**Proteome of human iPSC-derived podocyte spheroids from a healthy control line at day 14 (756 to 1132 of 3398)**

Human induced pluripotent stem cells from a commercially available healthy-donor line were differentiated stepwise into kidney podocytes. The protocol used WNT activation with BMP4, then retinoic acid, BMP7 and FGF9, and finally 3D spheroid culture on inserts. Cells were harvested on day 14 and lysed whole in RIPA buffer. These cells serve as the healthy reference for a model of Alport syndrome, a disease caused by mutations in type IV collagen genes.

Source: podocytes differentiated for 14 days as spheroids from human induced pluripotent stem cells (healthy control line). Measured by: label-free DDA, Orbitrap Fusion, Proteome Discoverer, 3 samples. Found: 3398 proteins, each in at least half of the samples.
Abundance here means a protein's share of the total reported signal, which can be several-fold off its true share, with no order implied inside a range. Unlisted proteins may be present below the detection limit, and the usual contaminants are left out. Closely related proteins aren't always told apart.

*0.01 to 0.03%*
- AASDHPPT, L-aminoadipate-semialdehyde dehydrogenase-phosphopantetheinyl transferase
- ABCF1, ATP-binding cassette sub-family F member 1
- ACACA, Acetyl-CoA carboxylase 1
- ACAD9, Complex I assembly factor ACAD9, mitochondrial
- ACADVL, Very long-chain specific acyl-CoA dehydrogenase, mitochondrial
- ACAT2, Acetyl-CoA acetyltransferase, cytosolic
- ACIN1, Apoptotic chromatin condensation inducer in the nucleus
- ACOT7, Cytosolic acyl coenzyme A thioester hydrolase
- ACSL3, Fatty acid CoA ligase Acsl3
- ACTR1A, Alpha-centractin
- ADD3, Gamma-adducin
- ADNP, Activity-dependent neuroprotector homeobox protein
- ALDH1B1, Aldehyde dehydrogenase X, mitochondrial
- AP1M1, AP-1 complex subunit mu-1
- APEH, Acylamino-acid-releasing enzyme
- APRT, Adenine phosphoribosyltransferase
- ARID1A, AT-rich interactive domain-containing protein 1A
- ARL3, ADP-ribosylation factor-like protein 3
- ARL8B, ADP-ribosylation factor-like protein 8B
- ARPC1A, Actin-related protein 2/3 complex subunit 1A
- ASAH1, Acid ceramidase
- ATP2B1, Plasma membrane calcium-transporting ATPase 1
- ATP5MF, ATP synthase F(0) complex subunit f, mitochondrial
- ATP5MG, ATP synthase F(0) complex subunit g, mitochondrial
- ATP5PF, ATP synthase peripheral stalk subunit F6, mitochondrial
- BAG2, BAG family molecular chaperone regulator 2
- BAZ1B, Tyrosine-protein kinase BAZ1B
- BCAT1, Branched-chain-amino-acid aminotransferase, cytosolic
- BDH2, Dehydrogenase/reductase SDR family member 6
- BZW2, eIF5-mimic protein 1
- CACYBP, Calcyclin-binding protein
- CAD, Multifunctional protein CAD
- CALD1, Caldesmon
- CAPN2, Calpain-2 catalytic subunit
- CAPNS1, Calpain small subunit 1
- CAPRIN1, Caprin-1
- CAPZA2, F-actin-capping protein subunit alpha-2
- CARS1, Cysteine--tRNA ligase, cytoplasmic
- CBR1, Carbonyl reductase [NADPH] 1
- CCAR1, Cell division cycle and apoptosis regulator protein 1
- CDC42, Cell division control protein 42 homolog
- CDC5L, Cell division cycle 5-like protein
- CDC73, Parafibromin
- CELF1, CUGBP Elav-like family member 1
- CENPV, Centromere protein V
- CKAP5, Cytoskeleton-associated protein 5
- CNN2, Calponin-2
- COL5A1, Collagen alpha-1(V) chain
- COL6A2, Collagen alpha-2(VI) chain
- COLEC12, Collectin-12
- COLGALT1, Procollagen galactosyltransferase 1
- COPE, Coatomer subunit epsilon
- COPS2, COP9 signalosome complex subunit 2
- COPS5, COP9 signalosome complex subunit 5
- COPS6, COP9 signalosome complex subunit 6
- CORO1B, Coronin-1B
- CORO1C, Coronin-1C
- CPSF1, Cleavage and polyadenylation specificity factor subunit 1
- CPSF7, Cleavage and polyadenylation specificity factor subunit 7
- CRTAP, Cartilage-associated protein
- CRYZ, Quinone oxidoreductase
- CSDE1, Cold shock domain-containing protein E1
- CSNK2B, Casein kinase II subunit beta
- CSTB, Cystatin-B
- CTBP1, C-terminal-binding protein 1
- CTBP2, C-terminal-binding protein 2
- CTNNB1, Catenin beta-1
- CTNND1, Catenin delta-1
- CTPS2, CTP synthase 2
- CTTN, Src substrate cortactin
- CYC1, Cytochrome c1, heme protein, mitochondrial
- DAD1, Dolichyl-diphosphooligosaccharide--protein glycosyltransferase subunit DAD1
- DDX18, ATP-dependent RNA helicase DDX18
- DDX21, Nucleolar RNA helicase 2
- DDX3X, ATP-dependent RNA helicase DDX3X
- DDX42, ATP-dependent RNA helicase DDX42
- DECR1, 2,4-dienoyl-CoA reductase [(3E)-enoyl-CoA-producing], mitochondrial
- DIABLO, Diablo IAP-binding mitochondrial protein
- DNAJB1, DnaJ homolog subfamily B member 1
- DNAJB11, DnaJ homolog subfamily B member 11
- DOCK11, Dedicator of cytokinesis protein 11
- DPYSL4, Dihydropyrimidinase-related protein 4
- DTYMK, Thymidylate kinase
- DUT, Deoxyuridine 5'-triphosphate nucleotidohydrolase, mitochondrial
- DYNC1LI1, Cytoplasmic dynein 1 light intermediate chain 1
- ECI1, Enoyl-CoA delta isomerase 1, mitochondrial
- EIF2S3, Eukaryotic translation initiation factor 2 subunit 3
- EIF3D, Eukaryotic translation initiation factor 3 subunit D
- EIF3G, Eukaryotic translation initiation factor 3 subunit G
- EIF3H, Eukaryotic translation initiation factor 3 subunit H
- EIF4H, Eukaryotic translation initiation factor 4H
- EIF5, Eukaryotic translation initiation factor 5
- EIF6, Eukaryotic translation initiation factor 6
- ELOC, Elongin-C
- EML4, Echinoderm microtubule-associated protein-like 4
- ENAH, Protein enabled homolog
- ENY2, Transcription and mRNA export factor ENY2
- EPB41, Protein 4.1
- EPB41L3, Band 4.1-like protein 3
- EPHX1, Epoxide hydrolase 1
- ERGIC1, Endoplasmic reticulum-Golgi intermediate compartment protein 1
- ERP44, Endoplasmic reticulum resident protein 44
- ESYT1, Extended synaptotagmin-1
- ETF1, Eukaryotic peptide chain release factor subunit 1
- ETFA, Electron transfer flavoprotein subunit alpha, mitochondrial
- FADS2, Acyl-CoA 6-desaturase
- FAF2, FAS-associated factor 2
- FAM171A2, Protein FAM171A2
- FAM98B, Protein FAM98B
- FERMT2, Fermitin family homolog 2
- FKBP7, Peptidyl-prolyl cis-trans isomerase FKBP7
- FXR1, RNA-binding protein FXR1
- G3BP2, Ras GTPase-activating protein-binding protein 2
- GATD3B, Glutamine amidotransferase-like class 1 domain-containing protein 3B, mitochondrial
- GDI1, Rab GDP dissociation inhibitor alpha
- GET3, ATPase GET3
- GLB1, Beta-galactosidase
- GLG1, Golgi apparatus protein 1
- GLOD4, Glyoxalase domain-containing protein 4
- GLRX3, Glutaredoxin-3
- GNAI3, Guanine nucleotide-binding protein G(i) subunit alpha-3
- GNAS, Guanine nucleotide-binding protein G(s) subunit alpha isoforms XLas
- GNB1, Guanine nucleotide-binding protein G(I)/G(S)/G(T) subunit beta-1
- GNL3, Guanine nucleotide-binding protein-like 3
- GNPDA1, Glucosamine-6-phosphate deaminase 1
- GNS, N-acetylglucosamine-6-sulfatase
- GOT1, Aspartate aminotransferase, cytoplasmic
- GPX8, Probable glutathione peroxidase 8
- GRHPR, Glyoxylate reductase/hydroxypyruvate reductase
- GSR, Glutathione reductase, mitochondrial
- GSTM2, Glutathione S-transferase Mu 2
- H3C1, Histone H3.1
- HDAC2, Histone deacetylase 2
- HEXB, Beta-hexosaminidase subunit beta
- HMGCL, Hydroxymethylglutaryl-CoA lyase, mitochondrial
- HPRT1, Hypoxanthine-guanine phosphoribosyltransferase
- IGF2R, Cation-independent mannose-6-phosphate receptor
- IPO7, Importin-7
- IPO9, Importin-9
- IRGQ, Immunity-related GTPase family Q protein
- IST1, IST1 homolog
- KIF2A, Kinesin-like protein KIF2A
- KTN1, Kinectin
- LAMP1, Lysosome-associated membrane glycoprotein 1
- LASP1, LIM and SH3 domain protein 1
- LIN7C, Protein lin-7 homolog C
- LMAN2, Vesicular integral-membrane protein VIP36
- LSM6, U6 snRNA-associated Sm-like protein LSm6
- LTA4H, Leukotriene A-4 hydrolase
- MAGED2, Melanoma-associated antigen D2
- MANF, Mesencephalic astrocyte-derived neurotrophic factor
- MAPK1, Mitogen-activated protein kinase 1
- MARS1, Methionine--tRNA ligase, cytoplasmic
- MAT2B, Methionine adenosyltransferase 2 subunit beta
- MCTS1, Malignant T-cell-amplified sequence 1
- ME2, NAD-dependent malic enzyme, mitochondrial
- MESD, LRP chaperone MESD
- MME, Neprilysin
- MOGS, Mannosyl-oligosaccharide glucosidase
- MPST, 3-mercaptopyruvate sulfurtransferase
- MSI1, RNA-binding protein Musashi homolog 1
- MTCH2, Mitochondrial carrier homolog 2
- MTPN, Myotrophin
- MYBBP1A, Myb-binding protein 1A
- MYDGF, Myeloid-derived growth factor
- MYEF2, Myelin expression factor 2
- MYO1B, Unconventional myosin-Ib
- NAMPT, Nicotinamide phosphoribosyltransferase
- NAPA, Alpha-soluble NSF attachment protein
- NARS1, Asparagine--tRNA ligase, cytoplasmic
- NCBP1, Nuclear cap-binding protein subunit 1
- NCLN, BOS complex subunit NCLN
- NCOA5, Nuclear receptor coactivator 5
- NDUFA9, NADH dehydrogenase [ubiquinone] 1 alpha subcomplex subunit 9, mitochondrial
- NDUFB10, NADH dehydrogenase [ubiquinone] 1 beta subcomplex subunit 10
- NDUFS2, NADH dehydrogenase [ubiquinone] iron-sulfur protein 2, mitochondrial
- NDUFS3, NADH dehydrogenase [ubiquinone] iron-sulfur protein 3, mitochondrial
- NDUFV1, NADH dehydrogenase [ubiquinone] flavoprotein 1, mitochondrial
- NEFM, Neurofilament medium polypeptide
- NHERF1, Na(+)/H(+) exchange regulatory cofactor NHE-RF1
- NIPSNAP2, Protein NipSnap homolog 2
- NME2, Nucleoside diphosphate kinase B
- NME4, Nucleoside diphosphate kinase, mitochondrial
- NOMO2, BOS complex subunit NOMO2
- NSF, Vesicle-fusing ATPase
- NSFL1C, NSFL1 cofactor p47
- NUDC, Nuclear migration protein nudC
- NUDT5, ADP-sugar pyrophosphatase
- NUP133, Nuclear pore complex protein Nup133
- NUP155, Nuclear pore complex protein Nup155
- NUP50, Nuclear pore complex protein Nup50
- OCIAD1, OCIA domain-containing protein 1
- OLA1, Obg-like ATPase 1
- OPA1, Dynamin-like GTPase OPA1, mitochondrial
- OXCT1, Succinyl-CoA:3-ketoacid coenzyme A transferase 1, mitochondrial
- P3H1, Prolyl 3-hydroxylase 1
- P4HA2, Prolyl 4-hydroxylase subunit alpha-2
- PABPN1, Polyadenylate-binding protein 2
- PAFAH1B1, Platelet-activating factor acetylhydrolase IB subunit beta
- PAK2, Serine/threonine-protein kinase PAK 2
- PALS2, Protein PALS2
- PAPSS1, Bifunctional 3'-phosphoadenosine 5'-phosphosulfate synthase 1
- PBX1, Pre-B-cell leukemia transcription factor 1
- PCMT1, Protein-L-isoaspartate(D-aspartate) O-methyltransferase
- PDAP1, 28 kDa heat- and acid-stable phosphoprotein
- PDCD5, Programmed cell death protein 5
- PDS5B, Sister chromatid cohesion protein PDS5 homolog B
- PELP1, Proline-, glutamic acid- and leucine-rich protein 1
- PFDN2, Prefoldin subunit 2
- PFKL, ATP-dependent 6-phosphofructokinase, liver type
- PGM1, Phosphoglucomutase-1
- PGM5, Phosphoglucomutase-like protein 5
- PHPT1, 14 kDa phosphohistidine phosphatase
- PIN1, Peptidyl-prolyl cis-trans isomerase NIMA-interacting 1
- PIN4, Peptidyl-prolyl cis-trans isomerase NIMA-interacting 4
- PKP2, Plakophilin-2
- PLAA, Phospholipase A-2-activating protein
- PLS3, Plastin-3
- PMPCA, Mitochondrial-processing peptidase subunit alpha
- PNN, Pinin
- POFUT1, GDP-fucose protein O-fucosyltransferase 1
- POR, NADPH--cytochrome P450 reductase
- PPA1, Inorganic pyrophosphatase
- PPM1G, Protein phosphatase 1G
- PPP1R7, Protein phosphatase 1 regulatory subunit 7
- PRCP, Lysosomal Pro-X carboxypeptidase
- PRKRA, Interferon-inducible double-stranded RNA-dependent protein kinase activator A
- PRMT5, Protein arginine N-methyltransferase 5
- PRPF31, U4/U6 small nuclear ribonucleoprotein Prp31
- PRPF6, Pre-mRNA-processing factor 6
- PRXL2A, Peroxiredoxin-like 2A
- PSMB3, Proteasome subunit beta type-3
- PSMB4, Proteasome subunit beta type-4
- PSMD10, 26S proteasome non-ATPase regulatory subunit 10
- PSMD14, 26S proteasome non-ATPase regulatory subunit 14
- PSME2, Proteasome activator complex subunit 2
- PSME3, Proteasome activator complex subunit 3
- PTGES3, Prostaglandin E synthase 3
- PTGIS, Prostacyclin synthase
- PTK7, Inactive tyrosine-protein kinase 7
- PTPN1, Tyrosine-protein phosphatase non-receptor type 1
- PYGB, Glycogen phosphorylase, brain form
- RAB14, Ras-related protein Rab-14
- RAC1, Ras-related C3 botulinum toxin substrate 1
- RAD50, DNA repair protein RAD50
- RAE1, mRNA export factor RAE1
- RANBP2, E3 SUMO-protein ligase RanBP2
- RBM12, RNA-binding protein 12
- RBM25, RNA-binding protein 25
- RFC4, Replication factor C subunit 4
- RNH1, Ribonuclease inhibitor
- RNPEP, Aminopeptidase B
- RNPS1, RNA-binding protein with serine-rich domain 1
- RPA3, Replication protein A 14 kDa subunit
- RPL15, Large ribosomal subunit protein eL15
- RPL28, Large ribosomal subunit protein eL28
- RPL32, Large ribosomal subunit protein eL32
- RPRD1B, Regulation of nuclear pre-mRNA domain-containing protein 1B
- RPS23, Small ribosomal subunit protein uS12
- RPS5, Small ribosomal subunit protein uS7
- RPS6KA3, Ribosomal protein S6 kinase alpha-3
- S100A10, Protein S100-A10
- SART3, Spliceosome associated factor 3, U4/U6 recycling protein
- SCCPDH, Saccharopine dehydrogenase-like oxidoreductase
- SCP2, Sterol carrier protein 2
- SDHA, Succinate dehydrogenase [ubiquinone] flavoprotein subunit, mitochondrial
- SEC11A, Signal peptidase complex catalytic subunit SEC11A
- SEC22B, Vesicle-trafficking protein SEC22b
- SEC63, Translocation protein SEC63 homolog
- SELENBP1, Methanethiol oxidase
- SEPHS1, Selenide, water dikinase 1
- SERBP1, SERPINE1 mRNA-binding protein 1
- SF1, Splicing factor 1
- SF3A2, Splicing factor 3A subunit 2
- SGTA, Small glutamine-rich tetratricopeptide repeat-containing protein alpha
- SH3BGRL3, SH3 domain-binding glutamic acid-rich-like protein 3
- SIN3A, Paired amphipathic helix protein Sin3a
- SLC25A1, Tricarboxylate transport protein, mitochondrial
- SLC25A6, ADP/ATP translocase 3
- SLIRP, SRA stem-loop-interacting RNA-binding protein, mitochondrial
- SMARCA1, SWI/SNF-related matrix-associated actin-dependent regulator of chromatin subfamily A member 1
- SMARCD1, SWI/SNF-related matrix-associated actin-dependent regulator of chromatin subfamily D member 1
- SMARCE1, SWI/SNF-related matrix-associated actin-dependent regulator of chromatin subfamily E member 1
- SMC2, Structural maintenance of chromosomes protein 2
- SMC4, Structural maintenance of chromosomes protein 4
- SMCHD1, Structural maintenance of chromosomes flexible hinge domain-containing protein 1
- SMS, Spermine synthase
- SNRNP40, U5 small nuclear ribonucleoprotein 40 kDa protein
- SNRPE, Small nuclear ribonucleoprotein E
- SNRPGP15, Putative small nuclear ribonucleoprotein G-like protein 15
- SNW1, SNW domain-containing protein 1
- SNX2, Sorting nexin-2
- SOD2, Superoxide dismutase [Mn], mitochondrial
- SPARC, SPARC
- SRI, Sorcin
- SRP54, Signal recognition particle subunit SRP54
- SRP68, Signal recognition particle subunit SRP68
- SRRT, Serrate RNA effector molecule homolog
- SRSF2, Serine/arginine-rich splicing factor 2
- STK26, Serine/threonine-protein kinase 26
- SUCLA2, Succinate--CoA ligase [ADP-forming] subunit beta, mitochondrial
- SUMO1, Small ubiquitin-related modifier 1
- TAGLN, Transgelin
- TAGLN2, Transgelin-2
- TBCB, Tubulin-folding cofactor B
- TCEA1, Transcription elongation factor A protein 1
- TFG, Protein TFG
- TFRC, Transferrin receptor protein 1
- TIMM13, Mitochondrial import inner membrane translocase subunit Tim13
- TIMM44, Mitochondrial import inner membrane translocase subunit TIM44
- TJP1, Tight junction protein 1
- TMEM43, Transmembrane protein 43
- TMOD3, Tropomodulin-3
- TMPO, Lamina-associated polypeptide 2, isoform alpha
- TMX1, Thioredoxin-related transmembrane protein 1
- TOMM70, Mitochondrial import receptor subunit TOM70
- TOP2A, DNA topoisomerase 2-alpha
- TPP2, Tripeptidyl-peptidase 2
- TRA2A, Transformer-2 protein homolog alpha
- TRA2B, Transformer-2 protein homolog beta
- TSN, Translin
- TUBB2B, Tubulin beta-2B chain
- TXNDC12, Thioredoxin domain-containing protein 12
- UBAP2L, Ubiquitin-associated protein 2-like
- UBE2D3, Ubiquitin-conjugating enzyme E2 D3
- UBE2K, Ubiquitin-conjugating enzyme E2 K
- UBE2L3, Ubiquitin-conjugating enzyme E2 L3
- UBE2V1, Ubiquitin-conjugating enzyme E2 variant 1
- UBR4, E3 ubiquitin-protein ligase UBR4
- UGP2, UTP--glucose-1-phosphate uridylyltransferase
- UMPS, Uridine 5'-monophosphate synthase
- UQCRFS1, Cytochrome b-c1 complex subunit Rieske, mitochondrial
- USO1, General vesicular transport factor p115
- VAPA, Vesicle-associated membrane protein-associated protein A
- VPS26A, Vacuolar protein sorting-associated protein 26A
- WBP11, WW domain-binding protein 11
- WDR18, WD repeat-containing protein 18
- XRN2, 5'-3' exoribonuclease 2
- YWHAB, 14-3-3 protein beta/alpha
- ZNF207, BUB3-interacting and GLEBS motif-containing protein ZNF207

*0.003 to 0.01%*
- ARHGAP1, Rho GTPase-activating protein 1
- ASPH, Aspartyl/asparaginyl beta-hydroxylase
- ATP6V1E1, V-type proton ATPase subunit E 1
- CHAMP1, Chromosome alignment-maintaining phosphoprotein 1
- CHID1, Chitinase domain-containing protein 1
- CHTOP, Chromatin target of PRMT1 protein
- CNOT1, CCR4-NOT transcription complex subunit 1
- CRMP1, Dihydropyrimidinase-related protein 1
- DNAJC9, DnaJ homolog subfamily C member 9
- EIF5B, Eukaryotic translation initiation factor 5B
- GNAI2, Guanine nucleotide-binding protein G(i) subunit alpha-2
- GPS1, COP9 signalosome complex subunit 1
- HARS1, Histidine--tRNA ligase, cytoplasmic
- HTATSF1, 17S U2 SnRNP complex component HTATSF1
- ILK, Scaffold protein ILK
- LIG3, DNA ligase 3
- MTREX, Exosome RNA helicase MTR4
- MYO6, Unconventional myosin-VI
- NUP107, Nuclear pore complex protein Nup107
- NUP160, Nuclear pore complex protein Nup160
- NUP54, Nucleoporin p54
- P3H3, Prolyl 3-hydroxylase 3
- PCK2, Phosphoenolpyruvate carboxykinase [GTP], mitochondrial
- PLOD3, Multifunctional procollagen lysine hydroxylase and glycosyltransferase LH3
- PSMD8, 26S proteasome non-ATPase regulatory subunit 8
- RSL1D1, Ribosomal L1 domain-containing protein 1
- SAFB, Scaffold attachment factor B1
- SCARB2, Lysosome membrane protein 2
- SLC25A11, Mitochondrial 2-oxoglutarate/malate carrier protein
- SMARCC2, SWI/SNF complex subunit SMARCC2
- SRM, Spermidine synthase
- STXBP1, Syntaxin-binding protein 1
- TECR, Very-long-chain enoyl-CoA reductase
- TLN2, Talin-2
- TTLL12, Tubulin--tyrosine ligase-like protein 12
- U2SURP, U2 snRNP-associated SURP motif-containing protein
- VRK1, Serine/threonine-protein kinase VRK1